**Tc00.1047053503891.100 (Proteasome subunit beta), Trypanosoma cruzi [Q4CU77]**

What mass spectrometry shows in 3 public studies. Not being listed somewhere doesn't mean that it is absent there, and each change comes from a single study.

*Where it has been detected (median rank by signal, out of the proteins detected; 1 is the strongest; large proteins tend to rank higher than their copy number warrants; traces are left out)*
epimastigotes | no. 660 of 7500 (1 study)
cultured cells | no. 510 of 1900 (1 study)
trypomastigotes | no. 820 of 3400 (1 study)
amastigotes | no. 980 of 4700 (1 study)
cultured cells (Trypanosoma cruzi with Rattus norvegicus) | no. 880 of 3100 (1 study)
cultured cells | no. 880 of 2600 (2 studies, 610 to 1200)

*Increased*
metacyclic trypomastigotes vs epimastigotes, in Trypanosoma cruzi Sylvio X10 metacyclic trypomastigotes purified from culture vs Trypanosoma cruzi Sylvio X10 epimastigotes from axenic culture: 1.4x (n=4)
amastigotes vs epimastigotes, in Trypanosoma cruzi Sylvio X10 amastigotes purified from infected H9-C2 cardiomyocyte cultures vs Trypanosoma cruzi Sylvio X10 epimastigotes from axenic culture: 1.4x (n=4)
cell-derived trypomastigotes vs epimastigotes, in Trypanosoma cruzi Sylvio X10 cell culture-derived trypomastigotes from infected H9-C2 cardiomyocyte cultures vs Trypanosoma cruzi Sylvio X10 epimastigotes from axenic culture: 1.6x (n=4)